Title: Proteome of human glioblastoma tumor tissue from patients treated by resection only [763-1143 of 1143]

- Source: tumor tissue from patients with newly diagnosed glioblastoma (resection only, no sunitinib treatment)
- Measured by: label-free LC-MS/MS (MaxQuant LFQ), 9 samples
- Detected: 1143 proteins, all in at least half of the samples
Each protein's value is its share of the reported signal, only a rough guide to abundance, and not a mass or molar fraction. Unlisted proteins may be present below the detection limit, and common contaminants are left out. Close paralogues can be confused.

763. PTPN11 Tyrosine-protein phosphatase non-receptor type 11  55 ppm
764. NAP1L1 Nucleosome assembly protein 1-like 1  55 ppm
765. TPT1/TPT1P8 Translationally-controlled tumor protein  55 ppm
766. PRKAR2A cAMP-dependent protein kinase type II-alpha regulatory subunit  54 ppm
767. AHCYL1 S-adenosylhomocysteine hydrolase-like protein 1  54 ppm
768. CNRIP1 CB1 cannabinoid receptor-interacting protein 1  54 ppm
769. B2M Beta-2-microglobulin  54 ppm
770. PURA Transcriptional activator protein Pur-alpha  54 ppm
771. ACOT7 Cytosolic acyl coenzyme A thioester hydrolase  54 ppm
772. SNU13 NHP2-like protein 1  54 ppm
773. PITPNB Phosphatidylinositol transfer protein beta isoform  54 ppm
774. TARDBP TAR DNA-binding protein 43  54 ppm
775. FUBP1 Far upstream element-binding protein 1  53 ppm
776. RO60 RNA-binding protein RO60  53 ppm
777. PEPD Xaa-Pro dipeptidase  53 ppm
778. LARS1 Leucine--tRNA ligase, cytoplasmic  53 ppm
779. RANBP1/PKIB Ran-specific GTPase-activating protein  53 ppm
780. RPL23A Large ribosomal subunit protein uL23  53 ppm
781. PSMB4 Proteasome subunit beta type-4  53 ppm
782. NRCAM Neuronal cell adhesion molecule  53 ppm
783. IGLL5/IGLC1 Immunoglobulin lambda-1 light chain  53 ppm
784. NDRG1 Protein NDRG1  52 ppm
785. RPS26/RPS26P11 Small ribosomal subunit protein eS26  52 ppm
786. SFXN3 Sideroflexin-3  52 ppm
787. CAMK2B Calcium/calmodulin-dependent protein kinase type II subunit beta  52 ppm
788. ECHS1 Enoyl-CoA hydratase, mitochondrial  52 ppm
789. COPB2 Coatomer subunit beta'  52 ppm
790. C1QBP Complement component 1 Q subcomponent-binding protein, mitochondrial  52 ppm
791. PPP1R7 Protein phosphatase 1 regulatory subunit 7  52 ppm
792. YKT6 Synaptobrevin homolog YKT6  52 ppm
793. LSAMP Limbic system-associated membrane protein  51 ppm
794. DYNC1I2 Cytoplasmic dynein 1 intermediate chain 2  51 ppm
795. TXNDC17 Thioredoxin domain-containing protein 17  51 ppm
796. SERPINH1 Serpin H1  51 ppm
797. MAPRE3 Microtubule-associated protein RP/EB family member 3  51 ppm
798. AHNAK Neuroblast differentiation-associated protein AHNAK  51 ppm
799. PNP Purine nucleoside phosphorylase  51 ppm
800. TMED10 Transmembrane emp24 domain-containing protein 10  50 ppm
801. RPL10/RPL10L Large ribosomal subunit protein uL16  50 ppm
802. KTN1 Kinectin  50 ppm
803. STX12 Syntaxin-12  50 ppm
804. PLPBP Pyridoxal phosphate homeostasis protein  50 ppm
805. ITGB2 Integrin beta-2  50 ppm
806. MLEC Malectin  50 ppm
807. DHX15/DHX8 ATP-dependent RNA helicase DHX15  50 ppm
808. GATD3 Glutamine amidotransferase-like class 1 domain-containing protein 3, mitochondrial  49 ppm
809. SUCLG2 Succinate--CoA ligase [GDP-forming] subunit beta, mitochondrial  49 ppm
810. AGT Angiotensinogen  49 ppm
811. AIFM1 Apoptosis-inducing factor 1, mitochondrial  49 ppm
812. ALDH5A1 Succinate-semialdehyde dehydrogenase, mitochondrial  49 ppm
813. SNRNP200 U5 small nuclear ribonucleoprotein 200 kDa helicase  49 ppm
814. AGRN Agrin  48 ppm
815. UBE2M NEDD8-conjugating enzyme Ubc12  48 ppm
816. PPP3R1 Calcineurin subunit B type 1  48 ppm
817. COL6A1 Collagen alpha-1(VI) chain  48 ppm
818. NCKAP1 Nck-associated protein 1  48 ppm
819. LRRC59 Leucine-rich repeat-containing protein 59  48 ppm
820. HPCA Neuron-specific calcium-binding protein hippocalcin  48 ppm
821. DDX1 ATP-dependent RNA helicase DDX1  47 ppm
822. TSN Translin  47 ppm
823. CYB5R1 NADH-cytochrome b5 reductase 1  47 ppm
824. ESD S-formylglutathione hydrolase  47 ppm
825. RAP1GDS1 Rap1 GTPase-GDP dissociation stimulator 1  47 ppm
826. PYGL Glycogen phosphorylase, liver form  47 ppm
827. LGALS3BP Galectin-3-binding protein  46 ppm
828. AFM Afamin  46 ppm
829. U2AF2 Splicing factor U2AF 65 kDa subunit  46 ppm
830. GET3 ATPase GET3  46 ppm
831. HACD3 Very-long-chain (3R)-3-hydroxyacyl-CoA dehydratase 3  46 ppm
832. PSMD11 26S proteasome non-ATPase regulatory subunit 11  46 ppm
833. PDXK Pyridoxal kinase  46 ppm
834. UQCRH/UQCRHL Cytochrome b-c1 complex subunit 6, mitochondrial  46 ppm
835. QKI KH domain-containing RNA-binding protein QKI  46 ppm
836. ANXA11/ANXA13 Annexin A11  45 ppm
837. RPL26/RPL26L1 Large ribosomal subunit protein uL24  45 ppm
838. RTRAF RNA transcription, translation and transport factor protein  45 ppm
839. DDOST Dolichyl-diphosphooligosaccharide--protein glycosyltransferase 48 kDa subunit  45 ppm
840. SCCPDH Saccharopine dehydrogenase-like oxidoreductase  45 ppm
841. APEH Acylamino-acid-releasing enzyme  44 ppm
842. FLNB Filamin-B  44 ppm
843. ALDH1L1/ALDH1L2 Cytosolic 10-formyltetrahydrofolate dehydrogenase  44 ppm
844. RALY RNA-binding protein Raly  44 ppm
845. RPL7A Large ribosomal subunit protein eL8  44 ppm
846. SERPINF1 Pigment epithelium-derived factor  44 ppm
847. STAT1 Signal transducer and activator of transcription 1-alpha/beta  44 ppm
848. SACM1L Phosphatidylinositol-3-phosphatase SAC1  44 ppm
849. S100A16 Protein S100-A16  44 ppm
850. BDH2 Dehydrogenase/reductase SDR family member 6  43 ppm
851. PSMC3 26S proteasome regulatory subunit 6A  43 ppm
852. ALAD Delta-aminolevulinic acid dehydratase  43 ppm
853. UBE2V2 Ubiquitin-conjugating enzyme E2 variant 2  43 ppm
854. PLS3 Plastin-3  43 ppm
855. RPL14 Large ribosomal subunit protein eL14  43 ppm
856. SARNP SAP domain-containing ribonucleoprotein  42 ppm
857. SEC13 Protein SEC13 homolog  42 ppm
858. SLC3A2 Amino acid transporter heavy chain SLC3A2  42 ppm
859. SCP2 Sterol carrier protein 2  42 ppm
860. LETM1 Mitochondrial proton/calcium exchanger protein  42 ppm
861. TRA2B Transformer-2 protein homolog beta  42 ppm
862. ALDH1A1 Aldehyde dehydrogenase 1A1  42 ppm
863. PRDX4 Peroxiredoxin-4  42 ppm
864. COMT Catechol O-methyltransferase  42 ppm
865. HARS1 Histidine--tRNA ligase, cytoplasmic  42 ppm
866. SNRPB/SNRPN Small nuclear ribonucleoprotein-associated proteins B and B'  41 ppm
867. SH3GLB2 Endophilin-B2  41 ppm
868. ANXA4 Annexin A4  41 ppm
869. FLOT2 Flotillin-2  41 ppm
870. TMED9 Transmembrane emp24 domain-containing protein 9  40 ppm
871. ARCN1 Coatomer subunit delta  40 ppm
872. RBP4 Retinol-binding protein 4  40 ppm
873. PHYHIPL Phytanoyl-CoA hydroxylase-interacting protein-like  40 ppm
874. FDPS Farnesyl pyrophosphate synthase  40 ppm
875. PDCD6 Programmed cell death protein 6  40 ppm
876. NACA/NACA4P Nascent polypeptide-associated complex subunit alpha  39 ppm
877. EEF1A2 Elongation factor 1-alpha 2  39 ppm
878. CST3 Cystatin-C  39 ppm
879. LRRC47 Leucine-rich repeat-containing protein 47  39 ppm
880. TRAP1 Heat shock protein 75 kDa, mitochondrial  39 ppm
881. NUDC Nuclear migration protein nudC  39 ppm
882. RAB18 Ras-related protein Rab-18  39 ppm
883. CRK Adapter molecule crk  38 ppm
884. SRSF9 Serine/arginine-rich splicing factor 9  38 ppm
885. CORO1B Coronin-1B  38 ppm
886. PPP2R2A/PPP2R2C/PPP2R2B Serine/threonine-protein phosphatase 2A 55 kDa regulatory subunit B alpha isoform  38 ppm
887. NDUFA9 NADH dehydrogenase [ubiquinone] 1 alpha subcomplex subunit 9, mitochondrial  38 ppm
888. FLOT1 Flotillin-1  38 ppm
889. HSPA12A/HSPA12B Heat shock 70 kDa protein 12A  38 ppm
890. KIF2A/KIF2B Kinesin-like protein KIF2A  38 ppm
891. LMAN2 Vesicular integral-membrane protein VIP36  38 ppm
892. SERPINF2 Alpha-2-antiplasmin  37 ppm
893. AQP1 Aquaporin-1  37 ppm
894. PGRMC2 Membrane-associated progesterone receptor component 2  37 ppm
895. XPO1 Exportin-1  37 ppm
896. CTNNA2 Catenin alpha-2  37 ppm
897. ACP1 Low molecular weight phosphotyrosine protein phosphatase  37 ppm
898. SUGT1 Protein SGT1 homolog  37 ppm
899. AP2A2 AP-2 complex subunit alpha-2  36 ppm
900. EFHD2/EFHD1 EF-hand domain-containing protein D2  36 ppm
901. HSD17B12 Very-long-chain 3-oxoacyl-CoA reductase  36 ppm
902. PGM3 Phosphoacetylglucosamine mutase  36 ppm
903. RALA/RALB Ras-related protein Ral-A  36 ppm
904. LYZ Lysozyme C  36 ppm
905. VAPB Vesicle-associated membrane protein-associated protein B/C  36 ppm
906. AP1B1 AP-1 complex subunit beta-1  36 ppm
907. TMPO Lamina-associated polypeptide 2, isoform alpha  36 ppm
908. USP14 Ubiquitin carboxyl-terminal hydrolase 14  36 ppm
909. IARS1 Isoleucine--tRNA ligase, cytoplasmic  36 ppm
910. GSPT1/GSPT2 Eukaryotic peptide chain release factor GTP-binding subunit ERF3A  36 ppm
911. HUWE1 E3 ubiquitin-protein ligase HUWE1  35 ppm
912. GAA Lysosomal alpha-glucosidase  35 ppm
913. HRG Histidine-rich glycoprotein  35 ppm
914. ENAH Protein enabled homolog  35 ppm
915. SRP14 Signal recognition particle 14 kDa protein  35 ppm
916. ADSL Adenylosuccinate lyase  35 ppm
917. ASNS Asparagine synthetase [glutamine-hydrolyzing]  35 ppm
918. ARPC5 Actin-related protein 2/3 complex subunit 5  35 ppm
919. S100A4 Protein S100-A4  35 ppm
920. PSME1 Proteasome activator complex subunit 1  35 ppm
921. MAT2A S-adenosylmethionine synthase isoform type-2  35 ppm
922. PGM2L1 Glucose 1,6-bisphosphate synthase  35 ppm
923. FARSA Phenylalanine--tRNA ligase alpha subunit  35 ppm
924. ATAD3A/ATAD3B/ATAD3C ATPase family AAA domain-containing protein 3A  35 ppm
925. TNPO1 Transportin-1  34 ppm
926. ARHGDIB Rho GDP-dissociation inhibitor 2  34 ppm
927. HLA-C HLA class I histocompatibility antigen, C alpha chain  34 ppm
928. FKBP3 Peptidyl-prolyl cis-trans isomerase FKBP3  34 ppm
929. EFTUD2 116 kDa U5 small nuclear ribonucleoprotein component  34 ppm
930. SUCLG1 Succinate--CoA ligase [ADP/GDP-forming] subunit alpha, mitochondrial  33 ppm
931. NIPSNAP1 Protein NipSnap homolog 1  33 ppm
932. SPP1 Osteopontin  33 ppm
933. RBM14 RNA-binding protein 14  33 ppm
934. APCS Serum amyloid P-component  33 ppm
935. LANCL2 LanC-like protein 2  33 ppm
936. LMAN1 Protein ERGIC-53  33 ppm
937. ALDH3A2 Aldehyde dehydrogenase family 3 member A2  33 ppm
938. STT3A Dolichyl-diphosphooligosaccharide--protein glycosyltransferase subunit STT3A  33 ppm
939. STRAP Serine-threonine kinase receptor-associated protein  33 ppm
940. PSMB2 Proteasome subunit beta type-2  33 ppm
941. ZYX Zyxin  32 ppm
942. LIN7C Protein lin-7 homolog C  32 ppm
943. CCAR2 Cell cycle and apoptosis regulator protein 2  32 ppm
944. SERPINB1 Leukocyte elastase inhibitor  32 ppm
945. SNX2 Sorting nexin-2  32 ppm
946. NPC2 NPC intracellular cholesterol transporter 2  32 ppm
947. EIF3A Eukaryotic translation initiation factor 3 subunit A  31 ppm
948. MVP Major vault protein  31 ppm
949. EIF4A3 Eukaryotic initiation factor 4A-III  31 ppm
950. CSTB Cystatin-B  31 ppm
951. NUCB1 Nucleobindin-1  31 ppm
952. NDUFA8 NADH dehydrogenase [ubiquinone] 1 alpha subcomplex subunit 8  31 ppm
953. CAP2 Adenylyl cyclase-associated protein 2  31 ppm
954. TAGLN3 Transgelin-3  31 ppm
955. EIF6 Eukaryotic translation initiation factor 6  31 ppm
956. PSMD3 26S proteasome non-ATPase regulatory subunit 3  31 ppm
957. EIF3C/EIF3CL Eukaryotic translation initiation factor 3 subunit C  31 ppm
958. DPP7 Dipeptidyl peptidase 2  30 ppm
959. CRKL Crk-like protein  30 ppm
960. ELOC Elongin-C  30 ppm
961. DNM1L Dynamin-1-like protein  30 ppm
962. NANS N-acetylneuraminate-9-phosphate synthase  30 ppm
963. LCP1 Plastin-2  30 ppm
964. FKBP2 Peptidyl-prolyl cis-trans isomerase FKBP2  30 ppm
965. NCAM2 Neural cell adhesion molecule 2  29 ppm
966. TGM2/TGM4 Protein-glutamine gamma-glutamyltransferase 2  29 ppm
967. AK2 Adenylate kinase 2, mitochondrial  29 ppm
968. HAGH Hydroxyacylglutathione hydrolase, mitochondrial  29 ppm
969. CEND1 Cell cycle exit and neuronal differentiation protein 1  29 ppm
970. GPD1L Glycerol-3-phosphate dehydrogenase 1-like protein  29 ppm
971. NDUFA5 NADH dehydrogenase [ubiquinone] 1 alpha subcomplex subunit 5  29 ppm
972. TIMM9 Mitochondrial import inner membrane translocase subunit Tim9  29 ppm
973. KARS1 Lysine--tRNA ligase  29 ppm
974. HGS Hepatocyte growth factor-regulated tyrosine kinase substrate  29 ppm
975. BAX Apoptosis regulator BAX  28 ppm
976. SEC14L2 SEC14-like protein 2  28 ppm
977. MACF1 Microtubule-actin cross-linking factor 1, isoforms 1/2/3/4/5  28 ppm
978. SAE1 SUMO-activating enzyme subunit 1  28 ppm
979. GLG1 Golgi apparatus protein 1  28 ppm
980. GLIPR2 Golgi-associated plant pathogenesis-related protein 1  28 ppm
981. RIDA 2-iminobutanoate/2-iminopropanoate deaminase  28 ppm
982. ELOB Elongin-B  28 ppm
983. PSMB3 Proteasome subunit beta type-3  28 ppm
984. SUPT16H FACT complex subunit SPT16  28 ppm
985. THOP1 Thimet oligopeptidase  27 ppm
986. NOP58 Nucleolar protein 58  27 ppm
987. RTN1 Reticulon-1  27 ppm
988. RARS1 Arginine--tRNA ligase, cytoplasmic  27 ppm
989. LAMB1 Laminin subunit beta-1  26 ppm
990. GALK1 Galactokinase  26 ppm
991. PCYOX1 Prenylcysteine oxidase 1  26 ppm
992. APOL2 Apolipoprotein L2  26 ppm
993. PAFAH1B2 Platelet-activating factor acetylhydrolase IB subunit alpha2  26 ppm
994. NDUFS3 NADH dehydrogenase [ubiquinone] iron-sulfur protein 3, mitochondrial  26 ppm
995. USO1/DENND4C General vesicular transport factor p115  26 ppm
996. TIMM13 Mitochondrial import inner membrane translocase subunit Tim13  26 ppm
997. EWSR1 RNA-binding protein EWS  26 ppm
998. GBE1 1,4-alpha-glucan-branching enzyme  26 ppm
999. ATP6V1H V-type proton ATPase subunit H  26 ppm
1000. HIBADH 3-hydroxyisobutyrate dehydrogenase, mitochondrial  25 ppm
1001. SYNJ1 Synaptojanin-1  25 ppm
1002. RPL13A/RPL13AP3 Large ribosomal subunit protein uL13  25 ppm
1003. ARF5 ADP-ribosylation factor 5  25 ppm
1004. RAB21 Ras-related protein Rab-21  25 ppm
1005. PDAP1 28 kDa heat- and acid-stable phosphoprotein  25 ppm
1006. NAGK N-acetyl-D-glucosamine kinase  25 ppm
1007. SFXN1 Sideroflexin-1  25 ppm
1008. EIF3E Eukaryotic translation initiation factor 3 subunit E  25 ppm
1009. SEPTIN3 Neuronal-specific septin-3  25 ppm
1010. COPS3 COP9 signalosome complex subunit 3  25 ppm
1011. PRMT5 Protein arginine N-methyltransferase 5  25 ppm
1012. SF3B1 Splicing factor 3B subunit 1  24 ppm
1013. USP9X/USP9Y Ubiquitin carboxyl-terminal hydrolase 9X  24 ppm
1014. LSM6 U6 snRNA-associated Sm-like protein LSm6  24 ppm
1015. EDF1 Endothelial differentiation-related factor 1  24 ppm
1016. TPD52L2 Tumor protein D54  24 ppm
1017. CAPRIN1 Caprin-1  24 ppm
1018. TSFM Elongation factor Ts, mitochondrial  24 ppm
1019. CSRP2 Cysteine and glycine-rich protein 2  24 ppm
1020. ASPH Aspartyl/asparaginyl beta-hydroxylase  24 ppm
1021. GSTK1 Glutathione S-transferase kappa 1  24 ppm
1022. GNA13 Guanine nucleotide-binding protein subunit alpha-13  24 ppm
1023. OPA1 Dynamin-like GTPase OPA1, mitochondrial  24 ppm
1024. PMVK Phosphomevalonate kinase  23 ppm
1025. NDUFA10 NADH dehydrogenase [ubiquinone] 1 alpha subcomplex subunit 10, mitochondrial  23 ppm
1026. SEPTIN5/SEPTIN1 Septin-5  23 ppm
1027. REEP5 Receptor expression-enhancing protein 5  23 ppm
1028. SLC2A1 Solute carrier family 2, facilitated glucose transporter member 1  23 ppm
1029. LAMB2 Laminin subunit beta-2  23 ppm
1030. SRRT Serrate RNA effector molecule homolog  23 ppm
1031. ME2 NAD-dependent malic enzyme, mitochondrial  23 ppm
1032. PC Pyruvate carboxylase, mitochondrial  23 ppm
1033. HRAS GTPase HRas  23 ppm
1034. GATM Glycine amidinotransferase, mitochondrial  23 ppm
1035. TOMM22 Mitochondrial import receptor subunit TOM22 homolog  23 ppm
1036. FN3K Fructosamine-3-kinase  23 ppm
1037. SRM Spermidine synthase  23 ppm
1038. PON1 Serum paraoxonase/arylesterase 1  23 ppm
1039. BRK1 Protein BRICK1  23 ppm
1040. FBLN1 Fibulin-1  23 ppm
1041. PRPF6 Pre-mRNA-processing factor 6  22 ppm
1042. EIF4G1/EIF4G3 Eukaryotic translation initiation factor 4 gamma 1  22 ppm
1043. CD163 Scavenger receptor cysteine-rich type 1 protein M130  22 ppm
1044. CDC42EP4 Cdc42 effector protein 4  22 ppm
1045. NID1 Nidogen-1  22 ppm
1046. RBM3 RNA-binding protein 3  22 ppm
1047. PSMD12 26S proteasome non-ATPase regulatory subunit 12  22 ppm
1048. CFI Complement factor I  22 ppm
1049. LRG1 Leucine-rich alpha-2-glycoprotein  22 ppm
1050. EIF3I Eukaryotic translation initiation factor 3 subunit I  22 ppm
1051. TMEM43 Transmembrane protein 43  22 ppm
1052. PSPC1 Paraspeckle component 1  22 ppm
1053. PSMD1 26S proteasome non-ATPase regulatory subunit 1  22 ppm
1054. NOP56 Nucleolar protein 56  21 ppm
1055. STX7 Syntaxin-7  21 ppm
1056. PSMD7 26S proteasome non-ATPase regulatory subunit 7  21 ppm
1057. ATP5MK ATP synthase F(0) complex subunit k, mitochondrial  21 ppm
1058. PDXP Chronophin  21 ppm
1059. PIP4K2B Phosphatidylinositol 5-phosphate 4-kinase type-2 beta  21 ppm
1060. SF3A1 Splicing factor 3A subunit 1  21 ppm
1061. COPS4 COP9 signalosome complex subunit 4  21 ppm
1062. FAM98B Protein FAM98B  21 ppm
1063. ANK1 Ankyrin-1  21 ppm
1064. PFAS Phosphoribosylformylglycinamidine synthase  21 ppm
1065. IMPDH2 Inosine-5'-monophosphate dehydrogenase 2  21 ppm
1066. KCTD12 BTB/POZ domain-containing protein KCTD12  20 ppm
1067. PDLIM5 PDZ and LIM domain protein 5  20 ppm
1068. THRAP3 Thyroid hormone receptor-associated protein 3  20 ppm
1069. GNPDA1/GNPDA2 Glucosamine-6-phosphate deaminase 1  20 ppm
1070. HDLBP Vigilin  20 ppm
1071. RBM39/RBM23 RNA-binding protein 39  20 ppm
1072. EIF2S3/EIF2S3B Eukaryotic translation initiation factor 2 subunit 3  20 ppm
1073. EIF2S2 Eukaryotic translation initiation factor 2 subunit 2  20 ppm
1074. SH3GLB1 Endophilin-B1  19 ppm
1075. S100A1 Protein S100-A1  19 ppm
1076. SRP72 Signal recognition particle subunit SRP72  19 ppm
1077. SORBS1 Sorbin and SH3 domain-containing protein 1  19 ppm
1078. PRPF8 Pre-mRNA-processing-splicing factor 8  19 ppm
1079. NAXE NAD(P)H-hydrate epimerase  19 ppm
1080. MTDH Protein LYRIC  18 ppm
1081. CLASP2 CLIP-associating protein 2  18 ppm
1082. EIF3J Eukaryotic translation initiation factor 3 subunit J  18 ppm
1083. CDK5RAP3 CDK5 regulatory subunit-associated protein 3  18 ppm
1084. NUDT5 ADP-sugar pyrophosphatase  18 ppm
1085. DAD1 Dolichyl-diphosphooligosaccharide--protein glycosyltransferase subunit DAD1  18 ppm
1086. ERGIC1 Endoplasmic reticulum-Golgi intermediate compartment protein 1  18 ppm
1087. RCN2 Reticulocalbin-2  18 ppm
1088. EHD4 EH domain-containing protein 4  17 ppm
1089. DENR Density-regulated protein  17 ppm
1090. MTCH1 Mitochondrial carrier homolog 1  17 ppm
1091. AP1M1 AP-1 complex subunit mu-1  17 ppm
1092. RECQL ATP-dependent DNA helicase Q1  17 ppm
1093. CPNE1 Copine-1  17 ppm
1094. SNRPA1 U2 small nuclear ribonucleoprotein A'  17 ppm
1095. SMARCA5/SMARCA1 SWI/SNF-related matrix-associated actin-dependent regulator of chromatin subfamily A member 5  16 ppm
1096. RHEB GTP-binding protein Rheb  16 ppm
1097. RNPEP Aminopeptidase B  16 ppm
1098. PSMC1 26S proteasome regulatory subunit 4  16 ppm
1099. IGFBP2 Insulin-like growth factor-binding protein 2  16 ppm
1100. NIT1 Deaminated glutathione amidase  16 ppm
1101. NDUFB8 NADH dehydrogenase [ubiquinone] 1 beta subcomplex subunit 8, mitochondrial  16 ppm
1102. XPO7 Exportin-7  16 ppm
1103. BUB3 Mitotic checkpoint protein BUB3  16 ppm
1104. EPDR1 Mammalian ependymin-related protein 1  16 ppm
1105. IPO7 Importin-7  16 ppm
1106. COPS8 COP9 signalosome complex subunit 8  16 ppm
1107. GNL1 Guanine nucleotide-binding protein-like 1  16 ppm
1108. CTNND1 Catenin delta-1  15 ppm
1109. APOB Apolipoprotein B-100  15 ppm
1110. ARL3 ADP-ribosylation factor-like protein 3  15 ppm
1111. SMC3 Structural maintenance of chromosomes protein 3  15 ppm
1112. PPME1 Protein phosphatase methylesterase 1  15 ppm
1113. DNAJA1 DnaJ homolog subfamily A member 1  15 ppm
1114. DUSP3 Dual specificity protein phosphatase 3  15 ppm
1115. C1QC Complement C1q subcomponent subunit C  15 ppm
1116. TIMM8A Mitochondrial import inner membrane translocase subunit Tim8 A  14 ppm
1117. STOML2 Stomatin-like protein 2, mitochondrial  14 ppm
1118. ACOT1/ACOT2 Acyl-coenzyme A thioesterase 1  13 ppm
1119. CKAP5 Cytoskeleton-associated protein 5  13 ppm
1120. EIF3B Eukaryotic translation initiation factor 3 subunit B  13 ppm
1121. GPS1 COP9 signalosome complex subunit 1  13 ppm
1122. HIP1 Huntingtin-interacting protein 1  13 ppm
1123. COPS5 COP9 signalosome complex subunit 5  13 ppm
1124. RHOG Rho-related GTP-binding protein RhoG  13 ppm
1125. AP3D1 AP-3 complex subunit delta-1  13 ppm
1126. ROCK2 Rho-associated protein kinase 2  12 ppm
1127. PRKAR1A cAMP-dependent protein kinase type I-alpha regulatory subunit  12 ppm
1128. DMTN Dematin  12 ppm
1129. ACADM Medium-chain specific acyl-CoA dehydrogenase, mitochondrial  12 ppm
1130. EMC2 ER membrane protein complex subunit 2  12 ppm
1131. PPP2CB Serine/threonine-protein phosphatase 2A catalytic subunit beta isoform  12 ppm
1132. RAB5B Ras-related protein Rab-5B  12 ppm
1133. CSDE1 Cold shock domain-containing protein E1  11 ppm
1134. SEC24C Protein transport protein Sec24C  11 ppm
1135. PODXL Podocalyxin  10 ppm
1136. NADK2 NAD kinase 2, mitochondrial  10 ppm
1137. TIMM44 Mitochondrial import inner membrane translocase subunit TIM44  9.6 ppm
1138. EPB41L1 Band 4.1-like protein 1  9.4 ppm
1139. NUP93 Nuclear pore complex protein Nup93  8.8 ppm
1140. KPNA4 Importin subunit alpha-3  8.7 ppm
1141. SON Protein SON  8.3 ppm
1142. HDAC6 Protein deacetylase HDAC6  7.5 ppm
1143. ADAR Double-stranded RNA-specific adenosine deaminase  6.3 ppm